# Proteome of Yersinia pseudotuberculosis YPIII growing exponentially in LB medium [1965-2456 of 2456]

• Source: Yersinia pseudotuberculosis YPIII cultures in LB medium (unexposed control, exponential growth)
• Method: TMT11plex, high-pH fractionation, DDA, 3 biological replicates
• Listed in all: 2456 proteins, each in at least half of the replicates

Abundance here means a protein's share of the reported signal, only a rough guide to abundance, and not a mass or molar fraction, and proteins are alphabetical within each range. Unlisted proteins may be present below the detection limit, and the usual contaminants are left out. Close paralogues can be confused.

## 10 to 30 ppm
• arnC, Undecaprenyl-phosphate 4-deoxy-4-formamido-L-arabinose transferase
• astB, N-succinylarginine dihydrolase
• cdiI, Immunity protein CdiI-YPIII
• gloB, Hydroxyacylglutathione hydrolase
• lpxH, UDP-2,3-diacylglucosamine hydrolase
• lpxK, Tetraacyldisaccharide 4'-kinase
• menD, 2-succinyl-5-enolpyruvyl-6-hydroxy-3-cyclohexene-1-carboxylate synthase
• mobA, Molybdenum cofactor guanylyltransferase
• ravA, Regulatory ATPase RavA
• rnfE, Ion-translocating oxidoreductase complex subunit E
• trpA, Tryptophan synthase alpha chain
• ydiU, Protein nucleotidyltransferase YdiU
• YPK_0178, Intracellular growth attenuator IgaA
• YPK_0267, Uncharacterized protein
• YPK_0312
• YPK_0414, Oxidoreductase domain protein
• YPK_0415, Arabinose operon regulatory protein
• YPK_0436, Sugar isomerase (SIS)
• YPK_0440, Heat shock protein DnaJ domain protein
• YPK_0482, Transcriptional regulator, LysR family
• YPK_0487, Ribonuclease
• YPK_0496, HTH-type transcriptional regulator TreR
• YPK_0581, Immunity protein 63 domain-containing protein
• YPK_0601, Polyketide cyclase/dehydrase
• YPK_0617, AntA/AntB antirepressor domain protein
• YPK_0656, Dehydrogenase
• YPK_0658, Esterase YqiA
• YPK_0977, Alpha-glucosidase
• YPK_0986, Glycosyl hydrolase family 88
• YPK_1104, Endonuclease/exonuclease/phosphatase
• YPK_1251
• YPK_1331
• YPK_1461, ABC transporter related
• YPK_1481, Type VI secretion system effector, Hcp1 family
• YPK_1502, Thiol:disulfide interchange protein DsbE
• YPK_1515, Peptidase U6 penicillin-insensitive murein endopeptidase
• YPK_1523, Flagellar regulator flk
• YPK_1533
• YPK_1574, YhcH/YjgK/YiaL family protein
• YPK_1624, Transposase IS3/IS911 family protein
• YPK_1646, CRISPR-associated protein, Csy1 family
• YPK_1758, Chemotaxis protein CheY
• YPK_1984
• YPK_2102, UPF0229 protein YPK_2102
• YPK_2248, ABC3 transporter permease C-terminal domain-containing protein
• YPK_2255, Transcriptional regulator, DeoR family
• YPK_2308, Uncharacterized protein
• YPK_2389, Bacteriophage protein
• YPK_2401, Flagellar protein
• YPK_2413, Short-chain dehydrogenase/reductase SDR
• YPK_2421, Flagellar basal-body rod protein FlgF
• YPK_2425, Flagellar basal body rod protein FlgB
• YPK_2443
• YPK_2880, Suppressor of fused-like domain-containing protein
• YPK_2922
• YPK_2975
• YPK_3081, Alpha/beta hydrolase fold
• YPK_3224
• YPK_3249, DJ-1 family protein
• YPK_3323, Omega-amidase YafV
• YPK_3437
• YPK_3480, Multicopper oxidase CueO
• YPK_3532, AMP-dependent synthetase and ligase
• YPK_3540
• YPK_3687, Binding-protein-dependent transport systems inner membrane component
• YPK_3883, Tellurium resistance protein TerW
• YPK_3951, Carboxymethylenebutenolidase
• YPK_3989, Anaerobic glycerol-3-phosphate dehydrogenase subunit C
• YPK_4119, Transcriptional regulator, LysR family
• YPK_4200, Molybdopterin-guanine dinucleotide biosynthesis protein B

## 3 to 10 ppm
• araA, L-arabinose isomerase
• arnD, Probable 4-deoxy-4-formamido-L-arabinose-phosphoundecaprenol deformylase ArnD
• astA, Arginine N-succinyltransferase
• betB, Betaine aldehyde dehydrogenase
• clcA, H(+)/Cl(-) exchange transporter ClcA
• coaD, Phosphopantetheine adenylyltransferase
• fliT, Flagellar protein FliT
• glgX, Glycogen debranching enzyme
• hdfR, HTH-type transcriptional regulator HdfR
• hemF, Oxygen-dependent coproporphyrinogen-III oxidase
• kefB, Glutathione-regulated potassium-efflux system protein KefB
• kup, Low affinity potassium transport system protein Kup
• leuD, 3-isopropylmalate dehydratase small subunit
• lplT, Lysophospholipid transporter LplT
• lsrA, Autoinducer 2 import ATP-binding protein LsrA
• lsrG, (4S)-4-hydroxy-5-phosphonooxypentane-2,3-dione isomerase
• mdtC, Multidrug resistance protein MdtC
• mdtK, Multidrug resistance protein MdtK
• mtgA, Biosynthetic peptidoglycan transglycosylase
• mutH, DNA mismatch repair protein MutH
• nudL, Uncharacterized Nudix hydrolase NudL
• nuoK, NADH-quinone oxidoreductase subunit K
• PIBX008
• PIBX018
• PIBX027
• PIBX071
• PIBX083
• PIBX095
• rhaD, Rhamnulose-1-phosphate aldolase
• rnhA, Ribonuclease H
• rppH, RNA pyrophosphohydrolase
• trpD, Anthranilate phosphoribosyltransferase
• wzyE, Probable ECA polymerase
• xylA, Xylose isomerase
• YPK_0013, Putative transport protein YPK_0013
• YPK_0028, Mannitol repressor, MtlR
• YPK_0052, Fimbrial biogenesis outer membrane usher protein
• YPK_0061, Integrase family protein
• YPK_0069, Transport system permease protein
• YPK_0082, Integral membrane sensor signal transduction histidine kinase
• YPK_0092, Oligopeptide/dipeptide ABC transporter, ATPase subunit
• YPK_0105
• YPK_0106, Ribonuclease
• YPK_0128, D-lyxose ketol-isomerase
• YPK_0136, Gluconokinase
• YPK_0169, FeoA family protein
• YPK_0187, Phage baseplate assembly protein V
• YPK_0188, Putative phage tail protein
• YPK_0233, Formate/nitrite transporter
• YPK_0237, N-isopropylammelide isopropylaminohydrolase
• YPK_0241, Glycoside hydrolase family 4
• YPK_0244, Glutamine amidotransferase of anthranilate synthase
• YPK_0256, Alpha/beta hydrolase fold
• YPK_0355, Lipoprotein
• YPK_0393, Type VI secretion protein, VC_A0114 family
• YPK_0395, Type VI secretion ATPase, ClpV1 family
• YPK_0399, Type VI secretion protein IcmF
• YPK_0401, Type VI secretion system Vgr family protein
• YPK_0413, Xylose isomerase domain protein TIM barrel
• YPK_0416, D-ribose pyranase
• YPK_0417
• YPK_0418, Deoxyribose-phosphate aldolase
• YPK_0434, Monosaccharide-transporting ATPase
• YPK_0438, Phytase-like domain-containing protein
• YPK_0468, dTTP/UTP pyrophosphatase
• YPK_0491, N-acetyltransferase domain-containing protein
• YPK_0504, Ribosome hibernation promoting factor
• YPK_0509, 3-deoxy-D-manno-octulosonate 8-phosphate phosphatase KdsC
• YPK_0565, Putative kinase protein
• YPK_0566, PPM-type phosphatase domain-containing protein
• YPK_0570, von Willebrand factor type A
• YPK_0588, Transcriptional regulator, LacI family
• YPK_0589, Extracellular solute-binding protein family 1
• YPK_0594, Protein CyaE
• YPK_0607, Transcriptional regulator, LysR family
• YPK_0608, Filamentation induced by cAMP protein Fic
• YPK_0613, Putative phage terminase, small subunit
• YPK_0660, Transcriptional regulator, LysR family
• YPK_0697, Fimbrial protein
• YPK_0700, Lipoprotein
• YPK_0744, RING-type E3 ubiquitin transferase
• YPK_0777, Uncharacterized protein
• YPK_0788, Major facilitator superfamily MFS_1
• YPK_0791, Transcriptional regulator, LuxR family
• YPK_0799, Type VI secretion protein, EvpB/VC_A0108 family
• YPK_0803, Type VI secretion system effector, Hcp1 family
• YPK_0813, ABC transporter related
• YPK_0821
• YPK_0823
• YPK_0828, UPF0235 protein YPK_0828
• YPK_0842
• YPK_0878, Two component transcriptional regulator, winged helix family
• YPK_0879, histidine kinase
• YPK_0956, Tetratricopeptide repeat protein
• YPK_0966, ABC transporter related
• YPK_0970, Binding-protein-dependent transport systems inner membrane component
• YPK_0985, Radical SAM domain protein
• YPK_0990, PTS system mannose/fructose/sorbose family IID component
• YPK_0993, Sugar isomerase, AgaS family
• YPK_1019, DSBA-like thioredoxin domain-containing protein
• YPK_1023, Transcriptional regulator, LysR family
• YPK_1024
• YPK_1079
• YPK_1084
• YPK_1122, DUF1198 domain-containing protein
• YPK_1128, ABC transporter related
• YPK_1155, Two component transcriptional regulator, winged helix family
• YPK_1156, histidine kinase
• YPK_1180, tRNA1(Val) (adenine(37)-N6)-methyltransferase
• YPK_1183, Anti-sigma-E factor RseA
• YPK_1195, Tyr recombinase domain-containing protein
• YPK_1205, DUF2303 family protein
• YPK_1227, DUF2184 domain-containing protein
• YPK_1269, Chloramphenicol O-acetyltransferase
• YPK_1270, Transcriptional antiterminator, BglG
• YPK_1271, Periplasmic or exported protein
• YPK_1285, SseB family protein
• YPK_1324, Probable lipid kinase YegS-like
• YPK_1346, Phosphate transport system permease protein PstA
• YPK_1368
• YPK_1371, Peptidase M15B and M15C DD-carboxypeptidase VanY/endolysin
• YPK_1411, Sulfate ABC transporter, ATPase subunit
• YPK_1414, Two component transcriptional regulator, winged helix family
• YPK_1442, Transcriptional regulator, LysR family
• YPK_1448, HicB-like antitoxin of toxin-antitoxin system domain-containing protein
• YPK_1451, Lipoprotein
• YPK_1479, Type VI secretion protein, VC_A0107 family
• YPK_1480, Type VI secretion protein, EvpB/VC_A0108 family
• YPK_1483, Type VI secretion protein, VC_A0114 family
• YPK_1489, Virulence protein SciE type
• YPK_1503, Cytochrome c-type biogenesis protein
• YPK_1511, Phosphohistidine phosphatase, SixA
• YPK_1516, Probable membrane transporter protein
• YPK_1544, Phosphoesterase
• YPK_1555, Citrate transporter
• YPK_1575, Gluconokinase
• YPK_1576, 5-keto-D-gluconate 5-reductase
• YPK_1578, Transcriptional regulator, LacI family
• YPK_1585, ElaB protein
• YPK_1598, ABC transporter related
• YPK_1610, Alcohol dehydrogenase zinc-binding domain protein
• YPK_1631, ABC transporter related
• YPK_1633, Transcriptional regulator, LacI family
• YPK_1634, Extracellular solute-binding protein family 1
• YPK_1641, Mechanosensing system component YbdG
• YPK_1644, CRISPR-associated protein Cas1
• YPK_1655, Transcriptional regulator, LuxR family
• YPK_1664, Amino acid/peptide transporter
• YPK_1689, Aminodeoxychorismate lyase
• YPK_1697, Lipoprotein
• YPK_1728, Transcriptional regulator, HxlR family
• YPK_1733, Transcriptional regulator, AsnC family
• YPK_1751, Putative integral membrane protein
• YPK_1762, Uncharacterized protein
• YPK_1771, ASCH domain-containing protein
• YPK_1772, YebV family protein
• YPK_1780, Integral membrane protein, PqiA family
• YPK_1791, Major facilitator superfamily MFS_1
• YPK_1794, N-acetylmuramoyl-L-alanine amidase
• YPK_1799, ABC transporter related
• YPK_1809, YfeABCD locus regulator
• YPK_1860, Transcriptional regulator, LysR family
• YPK_1872, Transcriptional regulator, TetR family
• YPK_1888, ABC transporter related
• YPK_1891, Binding-protein-dependent transport systems inner membrane component
• YPK_1905
• YPK_1908, Transcriptional regulator, MerR family
• YPK_1919, Uncharacterized protein
• YPK_1921, DUF1318 domain-containing protein
• YPK_1922, Mannitol dehydrogenase domain
• YPK_1927, Transcriptional regulator, XRE family
• YPK_1936, histidine kinase
• YPK_1947, TerB-C domain-containing protein
• YPK_1950, Acetolactate synthase
• YPK_1961, ABC transporter related
• YPK_1964, Uncharacterized protein
• YPK_1996, Arabinose operon regulatory protein
• YPK_1997, Monosaccharide-transporting ATPase
• YPK_2011
• YPK_2041, 5'-3' exoribonuclease Rnm
• YPK_2043, anthranilate synthase
• YPK_2050, UPF0259 membrane protein YPK_2050
• YPK_2064, Putative double-stranded DNA mimic protein YPK_2064
• YPK_2087, DUF1496 domain-containing protein
• YPK_2093, Nicotinamidase
• YPK_2104, Transcriptional regulator, LysR family
• YPK_2105, Pirin domain protein
• YPK_2113, Phage protein
• YPK_2117, UPF0260 protein YPK_2117
• YPK_2119, Lytic murein transglycosylase
• YPK_2149, DUF72 domain-containing protein
• YPK_2150, Inner membrane protein
• YPK_2167, Glycerophosphoryl diester phosphodiesterase
• YPK_2192, Two component heavy metal response transcriptional regulator, winged helix family
• YPK_2198, Uncharacterized protein
• YPK_2232, Sensor protein
• YPK_2233, Calcium/proton exchanger
• YPK_2239, Poly-beta-1,6-N-acetyl-D-glucosamine synthase
• YPK_2245, Redoxin domain protein
• YPK_2247, ABC3 transporter permease protein domain-containing protein
• YPK_2265, Transcriptional regulator, LysR family
• YPK_2294, Antitoxin
• YPK_2309, Flagella biosynthesis regulator
• YPK_2354
• YPK_2364, Deferrochelatase
• YPK_2372, Transcriptional regulator
• YPK_2374, ABC transporter related
• YPK_2375, L-cystine transport system permease protein TcyL
• YPK_2387, DNA-3-methyladenine glycosylase II
• YPK_2402
• YPK_2410, Putative sugar-binding periplasmic protein
• YPK_2415, Flagellar hook-associated protein 3
• YPK_2424, Flagellar basal-body rod protein FlgC
• YPK_2426, Flagella basal body P-ring formation protein FlgA
• YPK_2432
• YPK_2439, DNA polymerase II beta subunit
• YPK_2459, 5-carboxymethyl-2-hydroxymuconate semialdehyde dehydrogenase
• YPK_2473, Purine nucleoside phosphorylase
• YPK_2477, Amino acid permease-associated region
• YPK_2480, YebO family protein
• YPK_2481, Uncharacterized protein YobH
• YPK_2493, Alpha-galactosidase
• YPK_2502, Polysaccharide deacetylase
• YPK_2510, Short-chain dehydrogenase/reductase SDR
• YPK_2513, Invasin
• YPK_2519, Glycerol dehydrogenase
• YPK_2544, IucA/IucC family protein
• YPK_2547, Pyridoxal-dependent decarboxylase
• YPK_2557, LVIVD repeat protein
• YPK_2590, Type VI secretion-associated protein, VC_A0119 family
• YPK_2591, ImcF domain protein
• YPK_2619, Acylphosphatase
• YPK_2623, UPF0319 protein YPK_2623
• YPK_2639, Integral membrane protein, PqiA family
• YPK_2659, Aminoglycoside phosphotransferase domain-containing protein
• YPK_2674, asparaginase
• YPK_2706, NAD-dependent epimerase/dehydratase
• YPK_2724, Cationic amino acid ABC transporter, periplasmic binding protein
• YPK_2729
• YPK_2730, Putrescine-binding periplasmic protein
• YPK_2732, YbjC family protein
• YPK_2743, Lipoprotein
• YPK_2788, Binding-protein-dependent transport systems inner membrane component
• YPK_2794, Type III restriction protein res subunit
• YPK_2815, DNA circulation family protein
• YPK_2823, Hydroxypyruvate isomerase
• YPK_2837, SnoaL-like domain-containing protein
• YPK_2902, ABC-2 type transporter
• YPK_2903, Transport permease protein
• YPK_2915
• YPK_2932
• YPK_2939, Transcriptional regulator, ModE family
• YPK_2940, ABC transporter related
• YPK_3040, Xylose isomerase domain protein TIM barrel
• YPK_3041, PfkB domain protein
• YPK_3064, Outer membrane autotransporter barrel domain protein
• YPK_3067, Cupin 4 family protein
• YPK_3071, GDYXXLXY protein
• YPK_3138, Uncharacterized protein
• YPK_3142, TIR domain-containing protein
• YPK_3147, Tetratricopeptide TPR_2 repeat protein
• YPK_3159, Thioesterase 1/protease 1/lysophospholipase L1
• YPK_3163, NfeD-like C-terminal domain-containing protein
• YPK_3166, GumN family protein
• YPK_3196
• YPK_3206, Transcriptional regulator, TetR family
• YPK_3239, Anhydromuropeptide permease
• YPK_3269, Glutathione hydrolase proenzyme
• YPK_3274, Phosphate-binding protein
• YPK_3277
• YPK_3285, Uncharacterized protein
• YPK_3293, Chitin-binding domain 3 protein
• YPK_3324, Amidase, hydantoinase/carbamoylase family
• YPK_3330, Transcriptional regulator, RpiR family
• YPK_3395, L-ribulose-5-phosphate 4-epimerase
• YPK_3402, L-ribulose-5-phosphate 3-epimerase
• YPK_3403, Carbohydrate kinase FGGY
• YPK_3405, ParD-like antitoxin of type II toxin-antitoxin system
• YPK_3461, Periplasmic binding protein
• YPK_3466, RNA 2',3'-cyclic phosphodiesterase
• YPK_3469
• YPK_3495, Signaling modulator of AmpD, AmpE
• YPK_3511, DUF721 domain-containing protein
• YPK_3546, DNA polymerase
• YPK_3557, Pentapeptide repeat protein
• YPK_3611, Inosine/xanthosine triphosphatase
• YPK_3616, diguanylate cyclase
• YPK_3638, diguanylate cyclase
• YPK_3649, Transcriptional regulator, DeoR family
• YPK_3710, Alginate lyase domain-containing protein
• YPK_3711, Heparinase II/III family protein
• YPK_3714
• YPK_3717, RND efflux system, outer membrane lipoprotein, NodT family
• YPK_3722, Transcriptional regulator, XRE family
• YPK_3773, DUF1107 domain-containing protein
• YPK_3779, Opacity-associated protein A
• YPK_3829, Formate dehydrogenase, alpha subunit
• YPK_3869, Putative fimbrial chaperone
• YPK_3956, Uncharacterized protein
• YPK_3959, ABC transporter related
• YPK_3970, High-affinity branched-chain amino acid transport ATP-binding protein
• YPK_4006, Transcriptional regulator, TetR family
• YPK_4008, HAD-superfamily hydrolase, subfamily IA, variant 1
• YPK_4010, DUF484 domain-containing protein
• YPK_4025
• YPK_4027
• YPK_4033
• YPK_4045, Fimbrial-type adhesion domain-containing protein
• YPK_4052, Transcriptional regulator, LysR family
• YPK_4067, ABC transporter related
• YPK_4171, Uncharacterized protein
• YPK_4183, AsmA family protein

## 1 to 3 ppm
• betA, Oxygen-dependent choline dehydrogenase
• ccmE, Cytochrome c-type biogenesis protein CcmE
• nrdI, Protein NrdI
• PIBX047
• viaA, Regulatory protein ViaA
• YPK_0009, WD40 domain protein beta Propeller
• YPK_0018, Putative transcriptional regulator
• YPK_0072, Phosphoribosylglycinamide synthetase
• YPK_0091, ABC-type dipeptide transporter
• YPK_0103, Diguanylate phosphodiesterase
• YPK_0113, Transcriptional regulator, CdaR
• YPK_0124, histidine kinase
• YPK_0130, PfkB domain protein
• YPK_0145, Invasin
• YPK_0154, Uncharacterized protein
• YPK_0183, Tail fiber repeat 2 protein
• YPK_0210, DUF2786 domain-containing protein
• YPK_0239, TonB-dependent copper receptor
• YPK_0280, Bacterioferritin-associated ferredoxin
• YPK_0352
• YPK_0430
• YPK_0464, Diguanylate cyclase/phosphodiesterase
• YPK_0523
• YPK_0550, SNARE associated Golgi protein
• YPK_0583, Outer membrane autotransporter barrel domain protein
• YPK_0596, Secretion protein HlyD family protein
• YPK_0739, Efflux pump membrane transporter
• YPK_0743, Outer membrane autotransporter barrel domain protein
• YPK_0752, Amino acid adenylation domain protein
• YPK_0780, Glycoside hydrolase family 5 domain-containing protein
• YPK_0807, Lipoprotein
• YPK_0820, Adenine DNA glycosylase
• YPK_0941, Phage major capsid protein, P2 family
• YPK_0994, D-tagatose-1,6-bisphosphate aldolase subunit GatZ
• YPK_1087, UPF0253 protein YPK_1087
• YPK_1162, DUF1722 domain-containing protein
• YPK_1163, Deoxyribodipyrimidine photo-lyase
• YPK_1304, Type VI secretion system effector, Hcp1 family
• YPK_1328, Signal transduction histidine-protein kinase/phosphatase MprB
• YPK_1359, Uncharacterized protein
• YPK_1423, Efflux transporter, RND family, MFP subunit
• YPK_1467, OmpA/MotB domain protein
• YPK_1486, Type VI secretion system Vgr family protein
• YPK_1588
• YPK_1599, Polar amino acid ABC transporter, inner membrane subunit
• YPK_1607, Cation diffusion facilitator family transporter
• YPK_1615, Transcriptional regulator, LysR family
• YPK_1619, Carnitine monooxygenase oxygenase subunit
• YPK_1699
• YPK_1797, Oligogalacturonate-specific porin
• YPK_1846
• YPK_1916, Putative lipoprotein
• YPK_1960, Periplasmic lipoprotein
• YPK_1975, GAF modulated sigma54 specific transcriptional regulator, Fis family
• YPK_1983, Major facilitator superfamily MFS_1
• YPK_2007
• YPK_2027
• YPK_2158
• YPK_2168, ABC transporter related
• YPK_2264, Putative lipoprotein
• YPK_2268, Acetyl-CoA hydrolase/transferase
• YPK_2366, Iron permease FTR1
• YPK_2395, Flagellar FliJ protein
• YPK_2462, Transcriptional regulator, MarR family
• YPK_2499, Two component transcriptional regulator, LuxR family
• YPK_2546, L-lysine 6-monooxygenase (NADPH)
• YPK_2570, Transcriptional regulator, LysR family
• YPK_2603, Putative acyl carrier protein
• YPK_2784, NLP/P60 protein
• YPK_2825, 3-oxo-tetronate 4-phosphate decarboxylase
• YPK_2826, 3-oxo-tetronate kinase
• YPK_2850, Ferredoxin
• YPK_2884
• YPK_2908, Sensor histidine kinase ZraS
• YPK_2913, Transcriptional regulator, LysR family
• YPK_2929
• YPK_3039, Myo-inositol catabolism IolB domain protein
• YPK_3042, Oxidoreductase domain protein
• YPK_3088, Uncharacterized protein
• YPK_3226, Extracellular solute-binding protein family 5
• YPK_3333, DUF4440 domain-containing protein
• YPK_3350, Purine nucleoside phosphorylase
• YPK_3391
• YPK_3415, Arsenical resistance operon repressor
• YPK_3561, Type VI secretion protein, VC_A0110 family
• YPK_3591, Transcriptional activator protein NhaR
• YPK_3629, TatD-related deoxyribonuclease
• YPK_3705, Alginate lyase domain-containing protein
• YPK_3718, Efflux pump membrane transporter
• YPK_3805
• YPK_3852, Protein yjbR
• YPK_3931, Impact N-terminal domain-containing protein
• YPK_3962, sn-glycerol-3-phosphate-binding periplasmic protein UgpB
• YPK_3965, Pilus assembly protein
• YPK_3987, Probable queuosine precursor transporter
• YPK_4012, LPS-assembly lipoprotein LptM
• YPK_4044, Fimbrial biogenesis outer membrane usher protein
• YPK_4166, Uncharacterized protein
• YPK_4238, Polar amino acid ABC transporter, inner membrane subunit
• YPK_RS18560

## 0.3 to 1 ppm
• acpS, Holo-[acyl-carrier-protein] synthase
• rhaR, HTH-type transcriptional activator RhaR
• YPK_0991, Phosphotransferase system PTS sorbose-specific IIC subunit
• YPK_1345, Binding-protein-dependent transport systems inner membrane component
• YPK_2811, Baseplate J family protein
• YPK_2867, Aromatic-L-amino-acid decarboxylase
• YPK_2952, Nicotinamide riboside transporter PnuC
• YPK_3411, Cytochrome-c peroxidase
• YPK_3870, Fimbrial biogenesis outer membrane usher protein
• YPK_4075, Inner membrane protein